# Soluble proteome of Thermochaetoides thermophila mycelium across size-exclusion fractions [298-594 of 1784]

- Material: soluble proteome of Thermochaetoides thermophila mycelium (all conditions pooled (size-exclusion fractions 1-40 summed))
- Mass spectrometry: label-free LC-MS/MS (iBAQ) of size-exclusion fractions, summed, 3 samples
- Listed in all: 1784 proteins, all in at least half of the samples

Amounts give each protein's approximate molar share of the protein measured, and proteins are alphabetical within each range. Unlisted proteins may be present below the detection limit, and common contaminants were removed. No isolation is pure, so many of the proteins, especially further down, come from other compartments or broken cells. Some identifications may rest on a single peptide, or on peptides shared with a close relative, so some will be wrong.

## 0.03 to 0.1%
- Kynureninase (BNA5)
- Proteasome subunit beta (CTHT_0000100)
- T-complex protein 1 subunit beta (CTHT_0000220)
- Tryptophan synthase (CTHT_0000630)
- T-complex protein 1 subunit gamma (CTHT_0002430)
- Putative pyridoxal phosphate binding protein (CTHT_0003130)
- Actin-related protein 3 (CTHT_0004610)
- Actin-related protein 2/3 complex subunit 5 (CTHT_0005540)
- Cofilin (CTHT_0006070)
- Putative ribosome associated protein (CTHT_0006310)
- YAG7-like dimerisation domain-containing protein (CTHT_0006480)
- Cytochrome b-c1 complex subunit 2, mitochondrial (CTHT_0007240)
- Pyridoxal phosphate homeostasis protein (CTHT_0007390)
- Putative heat shock protein (CTHT_0008010)
- Carbamoyl phosphate synthase arginine-specific large chain, mitochondrial (CTHT_0009410)
- Formyltetrahydrofolate deformylase-like protein (CTHT_0010500)
- Isocitrate lyase (CTHT_0010800)
- Citrate synthase (CTHT_0010810)
- Histone chaperone domain-containing protein (CTHT_0013510)
- Proteasome subunit alpha type (CTHT_0013890)
- ATP-dependent 6-phosphofructokinase (CTHT_0014530)
- 26S proteasome regulatory subunit 6B homolog (CTHT_0016320)
- Putative NGG1 interacting factor (CTHT_0016940)
- Succinyl-CoA:3-ketoacid-coenzyme A transferase (CTHT_0017510)
- Uncharacterized protein (CTHT_0017570)
- Putative phenylalanine protein (CTHT_0020200)
- Putative microtubule binding protein (CTHT_0022150)
- UPF0045 protein ECM15-like protein (CTHT_0024790)
- phenylalanine--tRNA ligase (CTHT_0024970)
- E3 ubiquitin ligase complex SCF subunit (CTHT_0027110)
- Phenylalanine--tRNA ligase alpha subunit (CTHT_0027130)
- Nuclear segregation protein (Bfr1)-like protein (CTHT_0030150)
- Aspartate aminotransferase (CTHT_0031520)
- L-lactate dehydrogenase (cytochrome) (CTHT_0032370)
- Septin-like protein (CTHT_0032480)
- Uncharacterized protein (CTHT_0032500)
- 4a-hydroxytetrahydrobiopterin dehydratase (CTHT_0032640)
- DNA-directed RNA polymerases I, II, and III subunit RPABC3 (CTHT_0033930)
- Carnitine O-acetyltransferase, mitochondrial (CTHT_0034140)
- Serine/threonine-protein phosphatase (CTHT_0034640)
- tRNA ligase (CTHT_0034810)
- Metalloendopeptidase-like protein (CTHT_0036690)
- Fatty acid synthase subunit alpha (CTHT_0037740)
- Putative sequence-specific DNA binding protein (CTHT_0041060)
- 2-oxoisovalerate dehydrogenase subunit beta, mitochondrial (CTHT_0041430)
- Actin-related protein 2 (CTHT_0041870)
- Uncharacterized protein (CTHT_0042140)
- Uncharacterized protein (CTHT_0043130)
- 26S proteasome regulatory subunit-like protein (CTHT_0044010)
- Amine oxidase (CTHT_0044710)
- Tyrosine--tRNA ligase (CTHT_0045260)
- Anthranilate synthase component I-like protein (CTHT_0045450)
- C-1-tetrahydrofolate synthase, cytoplasmic (CTHT_0045900)
- Putative GAMM1 protein (CTHT_0046200)
- GPI anchored serine-threonine rich protein (CTHT_0046300)
- Histone H2B (CTHT_0048210)
- threonine--tRNA ligase (CTHT_0048800)
- Probable alpha/beta-glucosidase agdC (CTHT_0050770)
- cysteine desulfurase (CTHT_0051230)
- Eukaryotic translation initiation factor 3 subunit F (CTHT_0051990)
- type I protein arginine methyltransferase (CTHT_0052770)
- mitochondrial processing peptidase (CTHT_0055060)
- Alpha-aminoadipate reductase (CTHT_0055440)
- Ubiquitin-like protein (CTHT_0057450)
- Pru domain-containing protein (CTHT_0057900)
- Tryptophan--tRNA ligase, cytoplasmic (CTHT_0061760)
- RRM domain-containing protein (CTHT_0062190)
- thioredoxin-dependent peroxiredoxin (CTHT_0063520)
- D-isomer specific 2-hydroxyacid dehydrogenase NAD-binding domain-containing protein (CTHT_0064520)
- 60S ribosomal protein L38-like protein (CTHT_0065470)
- tRNA-guanine(15) transglycosylase-like domain-containing protein (CTHT_0066680)
- dihydroxy-acid dehydratase (CTHT_0068400)
- Homoaconitase, mitochondrial (CTHT_0069590)
- D-2-hydroxyglutarate dehydrogenase, mitochondrial (CTHT_0069840)
- Proteasome subunit alpha type (CTHT_0069850)
- Multifunctional tryptophan biosynthesis protein (CTHT_0070860)
- Uncharacterized protein (CTHT_0071030)

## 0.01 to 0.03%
- Clustered mitochondria protein homolog (CLU1)
- CTP synthase (CTHT_0000390)
- fructose-2,6-bisphosphate 2-phosphatase (CTHT_0000660)
- Putative GTP binding protein (CTHT_0001700)
- Glutathione reductase (CTHT_0001910)
- Threonine synthase (CTHT_0002020)
- Exportin-1 C-terminal domain-containing protein (CTHT_0002400)
- Histone H3 (CTHT_0002980)
- Histone H4 (CTHT_0002990)
- uS12 prolyl 3,4-dihydroxylase (CTHT_0003110)
- Proteasome subunit beta (CTHT_0003730)
- 26S protease subunit RPT4 (26S protease subunit SUG2)-like protein (CTHT_0003750)
- Putative ubiquitin binding protein (CTHT_0004050)
- Acetyl-coenzyme A synthetase (CTHT_0004420)
- ribose-phosphate diphosphokinase (CTHT_0004740)
- Putative GTP-binding protein (CTHT_0004810)
- 26S proteasome regulatory subunit-like protein (CTHT_0005020)
- Putative RNA annealing protein (CTHT_0005620)
- Small ribosomal subunit protein uS5m (CTHT_0005690)
- Prefoldin subunit 4 (CTHT_0006460)
- Endodeoxyribonuclease-like protein (CTHT_0007060)
- Ribonucleoside-diphosphate reductase (CTHT_0007080)
- 26S proteasome regulatory subunit 8 homolog (CTHT_0007690)
- NONE-like protein (CTHT_0008190)
- D-xylose 1-dehydrogenase (NADP(+), D-xylono-1,5-lactone-forming) (CTHT_0008410)
- Plasma membrane ATPase (CTHT_0008510)
- Acetolactate synthase small subunit-like protein (CTHT_0008710)
- Pentafunctional AROM polypeptide (CTHT_0008860)
- Putative proteasome regulatory protein (CTHT_0008900)
- Uncharacterized protein (CTHT_0008950)
- Methylenetetrahydrofolate dehydrogenase [NAD(+)] (CTHT_0009210)
- HMG box domain-containing protein (CTHT_0009550)
- Dipeptidyl peptidase 3 (CTHT_0009590)
- Dihydrolipoamide acetyltransferase component of pyruvate dehydrogenase complex (CTHT_0009610)
- Dolichyl-diphosphooligosaccharide--protein glycosyltransferase subunit STT3 (CTHT_0009650)
- Protein phosphatase PP2A regulatory subunit B (CTHT_0010180)
- 6,7-dimethyl-8-ribityllumazine synthase (CTHT_0010210)
- Ribosomal protein L9 domain-containing protein (CTHT_0010280)
- Uncharacterized protein (CTHT_0010920)
- Glycine cleavage system P protein (CTHT_0010930)
- Spermatogenesis-associated protein 20-like TRX domain-containing protein (CTHT_0010970)
- Glucosamine 6-phosphate N-acetyltransferase (CTHT_0011460)
- Uncharacterized protein (CTHT_0012570)
- Probable endonuclease LCL3 (CTHT_0013430)
- 26S proteasome regulatory subunit rpn5-like protein (CTHT_0014020)
- Phosducin-like protein (CTHT_0014620)
- Probable aspartate--tRNA ligase, cytoplasmic (CTHT_0014660)
- Nicotinate-nucleotide pyrophosphorylase [carboxylating] (CTHT_0014810)
- Putative myosin type-2 heavy chain protein (CTHT_0014930)
- Heat shock protein 70-like protein (CTHT_0015230)
- ADP/ATP translocase (CTHT_0015330)
- tRNA (uracil(54)-C(5))-methyltransferase (CTHT_0015880)
- GrpE protein homolog (CTHT_0016060)
- 26S proteasome regulatory subunit-like protein (CTHT_0016490)
- Histone chaperone (CTHT_0016890)
- T-complex protein 1 subunit eta (CTHT_0018870)
- Trehalose-6-phosphate synthase (CTHT_0019220)
- nitric oxide dioxygenase (CTHT_0019520)
- Gamma-butyrobetaine hydroxylase-like protein (CTHT_0019990)
- Ysc84 actin-binding domain-containing protein (CTHT_0020290)
- protein-tyrosine-phosphatase (CTHT_0021070)
- L-ornithine N(5)-monooxygenase [NAD(P)H] (CTHT_0021170)
- tRNA pseudouridine synthase 1 (CTHT_0021520)
- Acetyl-CoA carboxylase-like protein (CTHT_0021690)
- Probable Xaa-Pro aminopeptidase P (CTHT_0022480)
- Small ribosomal subunit protein uS10m (CTHT_0022500)
- Large ribosomal subunit protein mL60 (CTHT_0022630)
- Putative heat shock protein (CTHT_0022720)
- Adenosine kinase (CTHT_0023100)
- Thiamine biosynthetic bifunctional enzyme-like protein (CTHT_0024040)
- ATP synthase subunit delta, mitochondrial (CTHT_0024170)
- aldehyde dehydrogenase (NAD(+)) (CTHT_0024230)
- Ubiquitin-like 1-activating enzyme E1A (CTHT_0025850)
- Uncharacterized protein (CTHT_0025970)
- Large ribosomal subunit protein mL46 (CTHT_0026130)
- Phosphatase PP2A regulatory subunit A/Splicing factor 3B subunit 1-like HEAT repeat domain-containing protein (CTHT_0026380)
- Eukaryotic translation initiation factor 3 subunit L (CTHT_0026930)
- Prephenate dehydrogenase [NADP(+)] (CTHT_0027030)
- Bys1 family protein (CTHT_0027570)
- Glycine cleavage system H protein (CTHT_0027810)
- V-type proton ATPase catalytic subunit A (CTHT_0027860)
- RNB domain-containing protein (CTHT_0027950)
- Lysine decarboxylase-like protein (CTHT_0028220)
- Eukaryotic translation initiation factor 5A (CTHT_0029800)
- NADH-ubiquinone oxidoreductase-like protein (CTHT_0029890)
- Mitochondrial GTPase 2-like protein (CTHT_0030040)
- 3-isopropylmalate dehydratase (CTHT_0030240)
- Ribokinase (CTHT_0030580)
- Uncharacterized protein (CTHT_0030620)
- glutamine--tRNA ligase (CTHT_0030930)
- Phosphoribosylformylglycinamidine synthase (CTHT_0031290)
- Small glutamine-rich tetratricopeptide repeat-containing protein 2-like protein (CTHT_0031300)
- Acetolactate synthase (CTHT_0031330)
- Peptidase M20 dimerisation domain-containing protein (CTHT_0031810)
- Large ribosomal subunit protein mL44 (CTHT_0032460)
- TAP42-like protein (CTHT_0032550)
- Pyrimidine-specific carbamoyl phosphate synthase-aspartate carbamoyl transferase (CTHT_0032600)
- Aromatic-L-amino-acid decarboxylase-like protein (CTHT_0032830)
- DUF1014-domain-containing protein (CTHT_0033130)
- 26S proteasome regulatory subunit RPN1 (CTHT_0033320)
- Methylenetetrahydrofolate reductase-like protein (CTHT_0033700)
- NEDD8-activating enzyme E1 regulatory subunit (CTHT_0033830)
- 26S proteasome regulatory subunit 6A (CTHT_0034780)
- Anthranilate phosphoribosyltransferase-like protein (CTHT_0034800)
- ribose-phosphate diphosphokinase (CTHT_0035470)
- Bud site selection protein (CTHT_0035890)
- 3-hydroxyisobutyrate dehydrogenase (CTHT_0036890)
- glutaminase (CTHT_0037180)
- Uncharacterized protein (CTHT_0038060)
- Uncharacterized protein (CTHT_0038100)
- tRNA (guanine(26)-N(2))-dimethyltransferase (CTHT_0038300)
- Inositol-1-monophosphatase (CTHT_0038440)
- Cns1/TTC4 wheel domain-containing protein (CTHT_0038690)
- Sulfite reductase [NADPH] subunit beta (CTHT_0039450)
- Putative cytoplasm protein (CTHT_0039900)
- Mannose-6-phosphate isomerase (CTHT_0040500)
- NADH dehydrogenase [ubiquinone] flavoprotein 1, mitochondrial (CTHT_0040970)
- Mannose-1-phosphate guanyltransferase (CTHT_0042260)
- Fructose-1,6-bisphosphatase (CTHT_0042460)
- Branched-chain-amino-acid aminotransferase (CTHT_0042870)
- Putative chaperone binding protein (CTHT_0043630)
- T-complex protein 1 subunit epsilon (CTHT_0044220)
- RNA recognition motif-containing protein (CTHT_0044440)
- Oxidoreductase-like domain-containing protein (CTHT_0044890)
- Phospho-2-dehydro-3-deoxyheptonate aldolase (CTHT_0044960)
- Putative actin cortical patch component protein (CTHT_0046070)
- mRNA stability protein (CTHT_0046210)
- U4/U6 snRNA-associated-splicing factor PRP24 (CTHT_0047040)
- Ribosomal protein L19 (CTHT_0047080)
- NADH:flavin oxidoreductase/NADH oxidase N-terminal domain-containing protein (CTHT_0047330)
- Fumarate reductase (CTHT_0047930)
- Histone H2A (CTHT_0048200)
- Uncharacterized protein (CTHT_0048350)
- Uncharacterized protein (CTHT_0048650)
- Formamidase-like protein (CTHT_0048880)
- 26S proteasome regulatory subunit rpn12-like protein (CTHT_0049010)
- Alcohol dehydrogenase-like protein (CTHT_0049370)
- Thymidylate kinase (CTHT_0050470)
- Protein phosphatase 2C homolog 2 (CTHT_0050940)
- Multiprotein-bridging factor 1 (CTHT_0051400)
- Ketol-acid reductoisomerase, mitochondrial (CTHT_0051680)
- Uncharacterized protein (CTHT_0052210)
- Riboflavin synthase (CTHT_0052740)
- Importin subunit alpha (CTHT_0052900)
- F-actin-capping protein subunit beta (CTHT_0053450)
- Calnexin-like protein (CTHT_0053590)
- methylmalonate-semialdehyde dehydrogenase (CoA acylating) (CTHT_0053600)
- Phosphomannomutase (CTHT_0053830)
- Prefoldin subunit 2 (CTHT_0053930)
- Actin-related protein 2/3 complex subunit (CTHT_0054040)
- Peroxidase (CTHT_0054130)
- Pre-mRNA-processing factor 39 (CTHT_0054140)
- Tubulin-specific chaperone A (CTHT_0054210)
- 26S proteasome regulatory subunit 7 homolog (CTHT_0054470)
- proteasome endopeptidase complex (CTHT_0054640)
- Uncharacterized protein (CTHT_0055110)
- Ribosomal protein S8-like protein (CTHT_0055170)
- 26S proteasome regulatory subunit rpn11-like protein (CTHT_0055580)
- Branched-chain amino acid aminotransferase-like protein (CTHT_0055720)
- Glycerol-3-phosphate dehydrogenase [NAD(+)] (CTHT_0056030)
- DUF7707 domain-containing protein (CTHT_0056530)
- Trehalase (CTHT_0056580)
- NAD(P)H-dependent D-xylose reductase-like protein (CTHT_0056950)
- Small ribosomal subunit protein mS29 (CTHT_0057250)
- Uncharacterized protein (CTHT_0057340)
- ATP synthase subunit gamma (CTHT_0057740)
- Putative heat shock protein (CTHT_0058070)
- UDP-N-acetylglucosamine diphosphorylase (CTHT_0058610)
- Phospho-2-dehydro-3-deoxyheptonate aldolase (CTHT_0058840)
- Proteasome subunit beta (CTHT_0059780)
- Inosine/uridine-preferring nucleoside hydrolase domain-containing protein (CTHT_0060110)
- Large ribosomal subunit protein mL54 (CTHT_0060210)
- Saccharopine dehydrogenase [NAD(+), L-lysine-forming] (CTHT_0060440)
- Deoxyuridine 5'-triphosphate nucleotidohydrolase (CTHT_0061030)
- Putative pab1-binding protein (CTHT_0061050)
- 3-hydroxyisobutyryl-CoA hydrolase (CTHT_0061360)
- ABC transporter domain-containing protein (CTHT_0061890)
- Isocitrate lyase (CTHT_0062350)
- Amidophosphoribosyltransferase (CTHT_0062440)
- Tetratricopeptide SHNi-TPR domain-containing protein (CTHT_0062470)
- Aconitate hydratase, mitochondrial (CTHT_0062780)
- MYND-type domain-containing protein (CTHT_0062990)
- DUF431 domain-containing protein (CTHT_0063250)
- cysteine--tRNA ligase (CTHT_0064250)
- Importin beta-4 subunit-like protein (CTHT_0064500)
- SH3b domain-containing protein (CTHT_0064900)
- Mitochondrial intermembrane space import and assembly protein 40 (CTHT_0064920)
- Fe2OG dioxygenase domain-containing protein (CTHT_0064990)
- Proteasome subunit beta (CTHT_0065060)
- Aminopeptidase-like protein (CTHT_0065300)
- protein disulfide-isomerase (CTHT_0065740)
- Presequence protease, mitochondrial (CTHT_0066280)
- Imidazoleglycerol-phosphate dehydratase (CTHT_0066510)
- Glutamine-dependent NAD(+) synthetase (CTHT_0066730)
- Aminopeptidase-like protein (CTHT_0067260)
- Putative nitroreductase family protein (CTHT_0068060)
- 26S proteasome regulatory subunit 4 homolog (CTHT_0068820)
- UBX domain-containing protein (CTHT_0069140)
- Serine/threonine-protein phosphatase (CTHT_0069360)
- Uncharacterized protein (CTHT_0069410)
- Endonuclease (CTHT_0069470)
- Translationally-controlled tumor protein homolog (CTHT_0070020)
- S-formylglutathione hydrolase (CTHT_0070110)
- Putative transcriptional repressor protein (CTHT_0070220)
- aspartyl aminopeptidase (CTHT_0070450)
- G domain-containing protein (CTHT_0071850)
- Methyltransferase-like protein (CTHT_0072220)
- Putative thioredoxin protein (CTHT_0073130)
- Succinate-semialdehyde dehydrogenase (CTHT_0073510)
- Isoleucine--tRNA ligase, mitochondrial (CTHT_0073700)
- Copper acquisition factor BIM1-like domain-containing protein (CTHT_0074010)
- Cyanate hydratase (cyn1)
- FK506-binding protein 4 (FPR4)
- G0S3G5
- Methylthioribulose-1-phosphate dehydratase (MDE1)
- Methylthioribose-1-phosphate isomerase (MRI1)
- Eukaryotic translation initiation factor 3 subunit C (NIP1)
- Eukaryotic translation initiation factor 3 subunit B (PRT1)
- Eukaryotic translation initiation factor 3 subunit A (TIF32)
- Eukaryotic translation initiation factor 3 subunit I (TIF34)